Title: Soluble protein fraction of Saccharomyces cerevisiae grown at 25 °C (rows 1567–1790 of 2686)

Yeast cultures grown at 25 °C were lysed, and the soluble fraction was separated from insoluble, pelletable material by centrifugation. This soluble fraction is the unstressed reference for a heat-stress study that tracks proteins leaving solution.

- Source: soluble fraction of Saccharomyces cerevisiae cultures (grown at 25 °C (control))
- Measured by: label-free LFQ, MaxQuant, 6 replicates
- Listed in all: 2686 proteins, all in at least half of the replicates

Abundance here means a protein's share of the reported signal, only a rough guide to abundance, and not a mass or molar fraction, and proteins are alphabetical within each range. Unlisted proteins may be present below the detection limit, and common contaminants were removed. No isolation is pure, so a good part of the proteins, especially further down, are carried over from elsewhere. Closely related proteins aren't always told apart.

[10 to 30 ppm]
Gene,Accession,Annotated in
AAT1,Q01802,mitochondrion
ADH4,P10127,mitochondrion
AGP1,P25376,cell membrane
AIM21,P40563,cytoplasm and cytoskeleton
AIM7,Q12156,cytoplasm and nucleus
ALG13,P53178,endoplasmic reticulum
APL4,Q12028,cytoplasm and Golgi
APM3,P38153,Golgi and cytoplasmic vesicle membrane
ARC18,Q05933,cytoplasm and cytoskeleton
ASK1,P35734,nucleus and cytoplasm
ATF2,P53296,lipid droplet and endoplasmic reticulum
ATG42,P38109,vacuole
ATG7,P38862,cytoplasm and preautophagosomal structure
ATP7,P30902,mitochondrion
ATX1,P38636,cytoplasm
AVO1,Q08236,cell membrane and vacuole
BNR1,P40450,
BUD17,P53727,cytoplasm and nucleus
BUD20,Q08004,nucleus and cytoplasm
BUD32,P53323,cytoplasm and nucleus
CAT2,P32796,mitochondrion and peroxisome
CCW14,O13547,secreted and cell wall
CDC31,P06704,nucleus and cytoplasm
CDC55,Q00362,
CDC8,P00572,
CDC9,P04819,mitochondrion and nucleus
CMK1,P27466,
CRH1,P53301,secreted and cell wall
CRZ1,P53968,nucleus and cytoplasm
CST6,P40535,nucleus
CTF18,P49956,nucleus
CYB2,P00175,mitochondrion
DIG1,Q03063,nucleus
DML1,Q03652,cytoplasm and mitochondrion
DPH6,Q12429,cytoplasm
DRN1,P53255,nucleus and cytoplasm
DSN1,P40568,nucleus and chromosome
DUS4,Q06063,
DUT1,P33317,
EFG1,Q3E705,nucleus and nucleolus
EHT1,P38295,
ELO3,P40319,endoplasmic reticulum
ESF2,P53743,nucleus and nucleolus
FAR8,Q05040,cytoplasm and endoplasmic reticulum
FRQ1,Q06389,bud membrane
FSH2,Q05015,cytoplasm
FSH3,Q99369,
GCD14,P46959,nucleus
GLE2,P40066,nucleus and nuclear pore complex
GRX8,Q05926,cytoplasm
GYP1,Q08484,Golgi
HEM15,P16622,mitochondrion
HEM4,P06174,
HIS2,P38635,
HRK1,Q08732,cytoplasm
HSF1,P10961,nucleus
HSM3,P38348,cytoplasm
IES2,P40154,nucleus
IMO32,P53219,mitochondrion
IMP2',P32351,
IST2,P38250,cell membrane
ISW2,Q08773,nucleus
KAP114,P53067,cytoplasm and nucleus
KIC1,P38692,
LIP5,P32875,mitochondrion
LSM1,P47017,nucleus and cytoplasm
MAK11,P20484,nucleus and nucleolus
MAM3,Q12296,vacuole
MCM2,P29469,nucleus
MDH2,P22133,cytoplasm
MDM20,Q12387,cytoplasm
MDV1,P47025,mitochondrion
MED2,Q12124,nucleus
MET13,P53128,
MGM1,P32266,mitochondrion
MHP1,P43638,cytoplasm and cytoskeleton
MLF3,P32047,cytoplasm
MLH1,P38920,nucleus
MPM1,P40364,mitochondrion
MRH1,Q12117,cell membrane and mitochondrion
MRP7,P12687,mitochondrion
MRPL1,Q04599,mitochondrion
MRPL13,Q02204,mitochondrion
MSC1,Q03104,
MSI1,P13712,cytoplasm and nucleus
MXR2,P25566,
NAM9,P27929,mitochondrion
NMA2,P53204,nucleus
NRP1,P32770,chromosome and nucleus
NUP145,P49687,nucleus and nuclear pore complex
NUP170,P38181,nucleus and nuclear pore complex
NUP82,P40368,nucleus and nuclear pore complex
NUP84,P52891,nucleus and nuclear pore complex
NUP85,P46673,nucleus and nuclear pore complex
PAM1,P37304,
PBP1,P53297,cytoplasm and nucleus
PDR5,P33302,cell membrane
PEP3,P27801,vacuole
PEX29,Q03370,peroxisome
PFD1,P46988,cytoplasm
PHO2,P07269,nucleus
PHO4,P07270,cytoplasm and nucleus
PIK1,P39104,nucleus and Golgi
PIR1,Q03178,secreted and cell wall
POA1,P38218,
POC4,Q12245,cytoplasm
POL1,P13382,nucleus
POL3,P15436,nucleus
POM152,P39685,nucleus and nuclear pore complex
POP2,P39008,cytoplasm and nucleus
POP8,P38208,nucleus
POS5,Q06892,mitochondrion
PPM2,Q08282,cytoplasm and mitochondrion
PPS1,P38148,
PRE2,P30656,cytoplasm and nucleus
PRI1,P10363,
PRP16,P15938,nucleus
PSK2,Q08217,cytoplasm
PSP1,P50896,cytoplasm and mitochondrion
PSR1,Q07800,cell membrane
PWP2,P25635,nucleus and nucleolus
QCR6,P00127,mitochondrion
RAM1,P22007,cytoplasm
RAS1,P01119,cell membrane
REH1,Q06709,cytoplasm
REX4,Q08237,nucleus
RFC2,P40348,nucleus
RFC3,P38629,nucleus
RGD1,P38339,cytoplasm
RHO3,Q00245,cell membrane
RIB2,Q12362,cytoplasm
RIM11,P38615,
RKM4,Q12504,nucleus
RLF2,Q12495,nucleus
RLP24,Q07915,cytoplasm and nucleus
RMD9,P53140,mitochondrion
RNA15,P25299,nucleus
RNH70,P53331,nucleus
ROK1,P45818,nucleus and nucleolus
RPA12,P32529,nucleus and nucleolus
RPB7,P34087,nucleus and cytoplasm
RPC11,Q04307,nucleus and nucleolus
RPL4B,P49626,cytoplasm and nucleus
RPN14,P53196,cytoplasm and nucleus
RQT4,P36119,cytoplasm and cytosol
RSC1,P53236,nucleus
RSC58,Q07979,nucleus
RSM23,Q01163,mitochondrion
RSM26,P47141,mitochondrion
RTF1,P53064,nucleus and nucleoplasm
RTT107,P38850,nucleus
SAC1,P32368,endoplasmic reticulum and Golgi
SCP1,Q08873,cytoplasm and cytoskeleton
SEG1,Q04279,cell membrane
SGM1,P47166,Golgi
SGT1,Q08446,
SHQ1,P40486,nucleus
SIP5,P40210,cytoplasm
SKN7,P38889,nucleus
SMC3,P47037,nucleus and chromosome
SOF1,P33750,nucleus and nucleolus
SPC19,Q03954,nucleus and cytoplasm
SPT8,P38915,nucleus
SSQ1,Q05931,mitochondrion
STF2,P16965,mitochondrion and cytoplasm
STT4,P37297,
SWI6,P09959,nucleus and cytoplasm
TAE1,P38340,cytoplasm
TAF10,Q12030,nucleus
TAF5,P38129,nucleus
TAF6,P53040,nucleus and cytoplasm
TAH11,P47112,cytoplasm and nucleus
TAO3,P40468,
TFA1,P36100,nucleus
TFB6,Q08816,cytoplasm and nucleus
THI20,Q08224,
THI6,P41835,
TIM13,P53299,mitochondrion
TKL2,P33315,
TOP1,P04786,nucleus and nucleolus
TPK2,P06245,
TRA1,P38811,nucleus
TRM112,P53738,cytoplasm and nucleus
TRZ1,P36159,cytoplasm and nucleus
TSR2,Q06672,cytoplasm and nucleus
TSR3,Q12094,cytoplasm and nucleus
TUB4,P53378,cytoplasm and cytoskeleton
TY1B-JR2,P47100,cytoplasm and nucleus
TY2B-GR2/TY2B-F/TY2B-GR1/…,P0CX64,cytoplasm and nucleus
TYR1,P20049,
UBX4,P54730,nucleus and cytoplasm
UBX5,Q06682,nucleus and cytoplasm
URB1,P34241,nucleus and nucleolus
URC2,Q04411,cytoplasm and nucleus
VMA10,P48836,vacuole
VPS13,Q07878,endosome membrane and mitochondrion
VPS5,Q92331,cytoplasm and Golgi
VPS60,Q03390,endosome membrane and vacuole
VTC2,P43585,vacuole and cytoplasm
WBP1,P33767,endoplasmic reticulum
YCL012C,Q8J0M4,
YDL144C,Q07589,cytoplasm and nucleus
YEL043W,P32618,
YER010C,P40011,
YFH1,Q07540,mitochondrion
YGR117C,P53270,
YIL108W,P40483,cytoplasm
YIM1,P28625,lipid droplet and mitochondrion
YML082W,Q04533,
YML096W,Q04489,cytoplasm
YMR124W,P39523,
YMR31,P19955,mitochondrion
YOR283W,Q12040,cytoplasm and nucleus
YSC84,P32793,cytoplasm and cytoskeleton
YTA7,P40340,chromosome and centromere

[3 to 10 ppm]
Gene name,Accession,Annotated in
ALB1,P47019,cytoplasm and nucleus
CEM1,P39525,mitochondrion
DBP7,P36120,nucleus and nucleolus
GDE1,Q02979,cytoplasm
SEC3,P33332,
SHE2,P36068,cytoplasm and nucleus
SRS2,P12954,nucleus
SYT1,Q06836,cytoplasm
WHI3,P34761,